Title: Homo sapiens AUP1 (Lipid droplet-regulating VLDL assembly factor AUP1) (entries 1 to 223 of 670)

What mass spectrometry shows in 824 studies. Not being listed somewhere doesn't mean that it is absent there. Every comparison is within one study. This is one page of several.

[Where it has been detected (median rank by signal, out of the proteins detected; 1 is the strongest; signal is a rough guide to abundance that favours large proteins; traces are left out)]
- PSN1 cells | no. 850 of 8900 (1 study)
- NUGC-4 cells | no. 450 of 2300 (1 study)
- OMM2.3 cells | no. 640 of 3300 (1 study)
- perirhinal cortex | no. 790 of 4900 (1 study)
- OV231 cells | no. 980 of 7200 (1 study)
- Flp-In T-REx 293 cells | no. 1100 of 8300 (1 study)
- MKN45 cells | no. 620 of 2400 (1 study)
- differentiated neural progenitor cells | no. 970 of 5900 (1 study)
- cultured cancer cells | no. 1200 of 8300 (1 study)
- Mast97 cells | no. 1300 of 8700 (1 study)
- KCNR cells | no. 1300 of 8700 (1 study)
- HEL92.1.7 cells | no. 1100 of 5800 (1 study)
- MAST109 cells | no. 1300 of 8700 (1 study)
- PEO1 cells | no. 1100 of 6300 (1 study)
- D283 Med cells | no. 1400 of 9600 (1 study)
- epithelial cells | no. 780 of 2900 (1 study)
- Huh7 cells (Homo sapiens with MERS coronavirus) | no. 1200 of 6900 (1 study)
- trophectoderm-like cells | no. 1400 of 8600 (1 study)
- Huh7 cells (Homo sapiens with SARS coronavirus) | no. 1200 of 6500 (1 study)
- RH36 cells | no. 1000 of 4300 (1 study)
- cancer cell lines | no. 1400 of 6900 (2 studies)
- CHME3 cells | no. 1000 of 3800 (1 study)
- A549 cells (Homo sapiens with Human adenovirus C serotype 5) | no. 1300 of 5600 (1 study)
- SF188 cells | no. 890 of 2800 (1 study)
- A549-ACE2 cells (Homo sapiens with Severe acute respiratory syndrome-related coronavirus) | no. 1300 of 5700 (1 study)
- HSC-6 cells | no. 1000 of 3200 (1 study)
- low-grade serous ovarian cancer cells | no. 1000 of 3400 (1 study)
- 2-cell embryo | no. 1400 of 6100 (1 study)
- NCI-H23 cells | no. 1400 of 6100 (2 studies, 1000 to 1800)
- entorhinal cortex | no. 1300 of 4800 (1 study)
- CA1 region of hippocampus | no. 1400 of 5300 (1 study)
- pancreatic cancer cells | no. 1500 of 6300 (3 studies, 1500 to 2100)
- SK-MEL-28 cells | no. 1600 of 7000 (2 studies, 1200 to 2000)
- SET-2 cells | no. 1500 of 5900 (1 study)
- SCC-25 cells | no. 1100 of 3300 (1 study)
- A549-ACE2 cells | no. 1500 of 5700 (3 studies, 1200 to 2400)
- PLB-985 cells | no. 1500 of 5900 (1 study)
- hepatic stellate cells | no. 1600 of 6400 (1 study)
- VL-17A cells | no. 1500 of 6100 (1 study)
- VM-Cub-1 cells | no. 970 of 2400 (1 study)
- A549-ACE2 cells (Homo sapiens with Severe acute respiratory syndrome coronavirus 2) | no. 1500 of 5700 (3 studies, 1300 to 2300)
- HBLAK cells | no. 980 of 2400 (1 study)
- N/TERT-1 keratinocytes | no. 1700 of 6900 (1 study)
- intestine | no. 1000 of 2600 (1 study)
- bronchoalveolar lavage fluid | no. 1400 of 4600 (1 study)
- H1299 cells | no. 1800 of 7300 (3 studies, 1500 to 2600)
- Caco-2 cells | no. 1400 of 4900 (4 studies, 1000 to 2400)
- H460 cells | no. 1700 of 6500 (1 study)
- bile duct | no. 1400 of 4600 (1 study)
- MEG-01 cells | no. 1800 of 7300 (2 studies, 1400 to 2100)
- gastric cancer cell lines | no. 1800 of 7500 (1 study)
- Kasumi-1 cells | no. 1500 of 5200 (2 studies, 1200 to 1900)
- Hep3B2.1-7 cells | no. 1700 of 6600 (1 study)
- NUGC cells | no. 1000 of 2200 (1 study)
- SIG-M5 cells | no. 1600 of 5800 (1 study)
- A549 cells (Homo sapiens with Influenza A virus) | no. 1800 of 7100 (4 studies, 1000 to 2800)
- SU.86.86 cells | no. 2000 of 7900 (1 study)
- KYSE-270 cells | no. 2000 of 8300 (1 study)
- 293T cells | no. 1900 of 7600 (1 study)
- UT-7 cells | no. 1700 of 5900 (1 study)
- 293T cells (Homo sapiens with Severe acute respiratory syndrome coronavirus 2) | no. 2000 of 7600 (1 study)
- urothelial tumor cells | no. 1400 of 3700 (1 study)
- 1321N1 cells | no. 2400 of 11000 (1 study)
- SKM-1 cells | no. 1800 of 6000 (1 study)
- HEL cells | no. 1700 of 5500 (1 study)
- urothelial tumoroids | no. 1400 of 3800 (1 study)
- SNU-C5 cells (Homo sapiens with Escherichia coli) | no. 2200 of 9100 (1 study)
- head and neck squamous cell carcinoma tumor | no. 2200 of 9200 (1 study)
- SK-MEL-2 cells | no. 1900 of 6600 (1 study)
- craniopharyngioma | no. 1700 of 5300 (1 study)
- SNU-423 cells | no. 1900 of 6600 (1 study)
- MNT-1 cells | no. 1800 of 5800 (2 studies, 1500 to 2100)
- SK-MEL-147 cells | no. 2100 of 8000 (1 study)
- WM239A cells | no. 2000 of 7200 (1 study)
- EGI-1 cells | no. 1800 of 5800 (1 study)
- jejunal enteroids | no. 2000 of 6700 (1 study)
- Huh7 cells | no. 2000 of 7300 (10 studies, middle half 1600 to 2900)
- K029A cells | no. 2000 of 6600 (1 study)
- HCCLM3 cells | no. 1800 of 5800 (1 study)
- OV81.2 cells | no. 2000 of 7200 (1 study)
- HD-MB03 cells | no. 1600 of 4300 (2 studies, 1500 to 1700)
- A431 cells | no. 2200 of 7900 (3 studies, 2100 to 2300)
- RT-112 cells | no. 1200 of 2600 (1 study)
- jejunal enterocytes | no. 1900 of 6200 (1 study)
- MO3.13 cells | no. 1400 of 3200 (1 study)
- OCI-AML5 cells | no. 1900 of 5900 (1 study)
- RMG-1 cells | no. 1200 of 2500 (1 study)
- MM6 cells | no. 1900 of 5900 (1 study)
- LS174T cells | no. 1900 of 6000 (1 study)
- SNU-C5 cells | no. 2200 of 8000 (1 study)
- MEL202 R625G-DEG cells | no. 2200 of 7900 (1 study)
- THP-1 macrophages (Homo sapiens with Vaccinia virus) | no. 2100 of 7200 (1 study)
- A549 cells | no. 2000 of 6400 (25 studies, middle half 1700 to 2300)
- SK-MEL-239 cells | no. 1700 of 4700 (1 study)
- SD-1 cells | no. 1900 of 5700 (1 study)
- breast cell lines | no. 1200 of 2300 (1 study)
- kidney tubules | no. 1800 of 5000 (1 study)
- Calu-3 cells | no. 2200 of 7400 (2 studies, 1900 to 2500)
- HFE145 cells | no. 1200 of 2400 (1 study)
- MCF7 and T47D cells | no. 2200 of 7400 (1 study)
- metastatic pancreatic ductal adenocarcinoma tumor | no. 2100 of 7000 (1 study)
- THP-1 cells | no. 1700 of 4600 (18 studies, middle half 1300 to 2300)
- KBM-7 cells | no. 2200 of 7500 (1 study)
- KM12L4a cells | no. 1900 of 5600 (1 study)
- MFM223 and MDA-MB-231 cells | no. 2100 of 6900 (1 study)
- U1 cells (Homo sapiens with Human immunodeficiency virus 1) | no. 2100 of 6400 (1 study)
- Mono-Mac-6 cells | no. 2000 of 6000 (1 study)
- OMM2.5 cells | no. 1500 of 3400 (1 study)
- OVCAR-3 cells | no. 2400 of 8700 (2 studies, 1500 to 3300)
- HL-60 cells | no. 1900 of 5500 (4 studies, 1400 to 2200)
- U-87 MG cells | no. 2300 of 7900 (2 studies, 1400 to 3200)
- ME-1 cells | no. 2000 of 5800 (1 study)
- SiHa cells (Homo sapiens with Human papillomavirus type 16) | no. 1600 of 3900 (1 study)
- NCI-H2030 cells | no. 2000 of 5600 (2 studies, 1300 to 2600)
- glioblastoma primary cells | no. 1500 of 3200 (1 study)
- germinal vesicle oocytes | no. 2000 of 6000 (1 study)
- HFF-1 cells (Homo sapiens with Human betaherpesvirus 5) | no. 1900 of 5100 (1 study)
- MCF10A cells | no. 2200 of 7200 (5 studies, 2000 to 2600)
- 1BR3-hTERT cells | no. 2300 of 7400 (1 study)
- SaOS-2 cells | no. 2200 of 7000 (1 study)
- Hs 578T cells | no. 2000 of 5600 (2 studies, 1300 to 2700)
- WM-266-4 cells | no. 1300 of 2500 (1 study)
- OE33 cells | no. 2000 of 5500 (1 study)
- U937 cells | no. 2000 of 5400 (6 studies, 1600 to 2400)
- SK-N-BE(2) cells | no. 2200 of 6600 (2 studies, 1900 to 2500)
- bone marrow mesenchymal stem cells | no. 2200 of 7100 (1 study)
- liver spheroids | no. 2100 of 5900 (1 study)
- A549 cells (Homo sapiens with Influenza B virus) | no. 2000 of 5300 (1 study)
- ML-2 cells | no. 2000 of 5800 (1 study)
- A673 cells | no. 2100 of 5900 (2 studies, 1500 to 2700)
- RD cells | no. 2400 of 7700 (2 studies, 2200 to 2500)
- proximal tubular epithelial cells | no. 2200 of 6400 (1 study)
- iPSC-derived endothelial cells | no. 2200 of 6700 (1 study)
- SNU-387 cells | no. 2200 of 6300 (2 studies, 1400 to 2900)
- hTERT RPE-1 cells | no. 2300 of 7100 (3 studies, 1800 to 4300)
- iPSC-derived microglia | no. 2200 of 6500 (3 studies, 1800 to 3100)
- low-grade serous ovarian carcinoma cell lines | no. 2000 of 5500 (1 study)
- H1688 cells | no. 1300 of 2200 (1 study)
- MD55A3 cells | no. 2400 of 7700 (1 study)
- osteosarcoma cells | no. 2300 of 7100 (1 study)
- jejunal mucosa | no. 2200 of 6400 (1 study)
- astrocytes | no. 2000 of 5600 (1 study)
- NCI-H1568 cells | no. 2300 of 7200 (1 study)
- Calu-3 cells (Homo sapiens with Severe acute respiratory syndrome coronavirus 2) | no. 2400 of 7400 (4 studies, 1200 to 2600)
- MKN cells | no. 1300 of 2200 (1 study)
- HepG2 cells | no. 2200 of 6200 (19 studies, middle half 1800 to 2800)
- U2OS cells | no. 2000 of 5400 (17 studies, middle half 1800 to 2500)
- HEK293T cells (Homo sapiens with Severe acute respiratory syndrome coronavirus 2) | no. 2000 of 5200 (1 study)
- glioma stem cells | no. 2300 of 7000 (3 studies, 2000 to 3800)
- KG-1 cells | no. 2200 of 6000 (1 study)
- Huh7 cells (Homo sapiens with Dengue virus) | no. 1200 of 1800 (1 study)
- bone marrow plasma cells | no. 2100 of 5900 (1 study)
- K562 cells | no. 2200 of 6200 (19 studies, middle half 1700 to 3300)
- intestinal organoid monolayers (Homo sapiens with microbial community) | no. 2200 of 6300 (1 study)
- granulosa cells | no. 1900 of 4600 (3 studies, 1600 to 2500)
- iPSC-derived astrocytes | no. 2300 of 6800 (3 studies, 1700 to 3700)
- giant cell tumor of bone cells | no. 2300 of 7000 (1 study)
- cultured breast cell line | no. 2300 of 6900 (1 study)
- OECM-1 cells | no. 2300 of 6700 (1 study)
- GAMG cells | no. 2400 of 7400 (1 study)
- A-498 cells | no. 2400 of 7400 (1 study)
- NB1 cells | no. 2600 of 8300 (2 studies, 2500 to 2600)
- THP-1 macrophages | no. 2000 of 4800 (8 studies, middle half 1800 to 2200)
- induced hepatocytes | no. 2200 of 5900 (1 study)
- SeAx cells | no. 1700 of 3500 (1 study)
- HEK293A cells | no. 1900 of 4400 (1 study)
- IMR-90 cells | no. 2400 of 7500 (1 study)
- placenta barrier model | no. 2400 of 7000 (1 study)
- valve interstitial cells | no. 2500 of 7600 (1 study)
- ovarian clear cell carcinoma cells | no. 2200 of 6100 (1 study)
- blastocyst | no. 2200 of 5800 (1 study)
- PL-21 cells | no. 2200 of 5700 (1 study)
- BLM cells | no. 2500 of 7700 (1 study)
- acute myeloid leukemia cells | no. 1900 of 4300 (1 study)
- BT-474 cells | no. 2600 of 7700 (2 studies, 2100 to 3000)
- Huh7 cells (Homo sapiens with Severe acute respiratory syndrome coronavirus 2) | no. 2200 of 5900 (2 studies, 1700 to 2800)
- NB4 cells | no. 2000 of 4900 (2 studies, 1700 to 2400)
- HMC3 cells | no. 2600 of 8100 (2 studies, 1700 to 3500)
- LS1034 cells | no. 2600 of 7900 (1 study)
- microglia | no. 2500 of 7200 (1 study)
- OCI-AML2 cells | no. 2100 of 5200 (2 studies, 2100 to 2200)
- liver sinusoidal endothelial cells | no. 2400 of 6800 (1 study)
- SW480 and SW620 cells | no. 1800 of 3700 (1 study)
- bladder cancer cell lines | no. 2100 of 4900 (1 study)
- T24 cells | no. 2600 of 7700 (2 studies, 2100 to 3200)
- Ramos cells | no. 2200 of 5400 (4 studies, 1700 to 3500)
- HAP1 cells | no. 2500 of 7100 (9 studies, middle half 2200 to 3000)
- PC-3 cells | no. 2500 of 6900 (7 studies, 1500 to 2800)
- ovarian carcinoma | no. 2000 of 4400 (1 study)
- HEK293 cells | no. 2400 of 6600 (38 studies, middle half 1800 to 2800)
- SKOV3-IP1 cells | no. 2400 of 6300 (1 study)
- MCF-7 cells | no. 2500 of 6700 (16 studies, middle half 2300 to 3000)
- HSMM-C3 cells | no. 1900 of 4100 (1 study)
- enteroids | no. 2400 of 6300 (1 study)
- SUM159PT cells | no. 2300 of 5600 (5 studies, 2000 to 3600)
- HUVEC | no. 2600 of 7500 (4 studies, 2200 to 3700)
- T-REx-293 cells | no. 2600 of 7100 (2 studies, 2500 to 2600)
- lung | no. 2300 of 5800 (5 studies, 1600 to 3400)
- iPSC-derived cardioids | no. 2100 of 4600 (1 study)
- LM3 cells | no. 2200 of 5300 (1 study)
- RS4;11 cells | no. 2300 of 5800 (1 study)
- leukemic stem/progenitor cells | no. 2700 of 7800 (1 study)
- 143B cells | no. 2100 of 4500 (1 study)
- NBL-S cells | no. 1900 of 3900 (1 study)
- fibroblasts | no. 2500 of 6800 (5 studies, 2300 to 3600)
- Merkel cell carcinoma xenograft tumor (Homo sapiens with Mus musculus) | no. 3200 of 11000 (1 study)
- AML blasts | no. 2300 of 5800 (2 studies, 1500 to 3200)
- HaCaT cells | no. 2700 of 7500 (4 studies, 2500 to 3100)
- CD4+ CAR-T cells | no. 2200 of 5100 (1 study)
- SCC61 cells | no. 1800 of 3300 (1 study)
- hepatocytes | no. 2000 of 4100 (7 studies, 1500 to 2300)
- KM12 cells | no. 2500 of 6700 (1 study)
- AC16 cells | no. 2500 of 6500 (2 studies, 1900 to 3100)
- DLD-1 cells | no. 2500 of 6600 (5 studies, 2000 to 3400)
- fibroblasts (Homo sapiens with Human betaherpesvirus 5) | no. 2600 of 6900 (1 study)
- ERα-CALUX cells | no. 2200 of 4700 (1 study)
- prostate cancer cells | no. 2900 of 8400 (2 studies, 2000 to 3800)
- pericytes | no. 2500 of 6500 (1 study)
- endothelial colony forming cells | no. 2900 of 8300 (1 study)
- iPSC-derived macrophages | no. 2100 of 4500 (4 studies, 2100 to 2300)
- LPS141 cells | no. 2600 of 6600 (1 study)
- HT-1080 cells | no. 2200 of 5000 (5 studies, 1600 to 2700)
- KG-1a cells | no. 2400 of 6000 (1 study)